Title: Plasmodium falciparum PF3D7_0512700 (orotate phosphoribosyltransferase)

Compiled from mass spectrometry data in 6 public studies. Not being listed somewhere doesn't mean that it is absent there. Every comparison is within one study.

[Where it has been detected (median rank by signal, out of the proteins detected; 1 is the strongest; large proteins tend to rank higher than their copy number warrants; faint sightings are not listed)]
* cultured cells — no. 590 of 3800 (2 studies, 480 to 690)
* asexual blood stage (Plasmodium falciparum with Homo sapiens) — no. 840 of 5900 (1 study)
* stage V gametocytes — no. 810 of 2300 (1 study)
* cultured cells (Plasmodium falciparum with Homo sapiens) — no. 1000 of 2600 (1 study)
* gametocytes — no. 1900 of 4300 (1 study)

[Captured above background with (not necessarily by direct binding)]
* streptavidin pull-downs from schizont-stage Plasmodium falciparum NF54 parasites cultured in human erythrocytes | PfSAMS-GFP-BirA pull-down vs wild-type NF54 control pull-down | quantified only in PfSAMS BioID (n=3)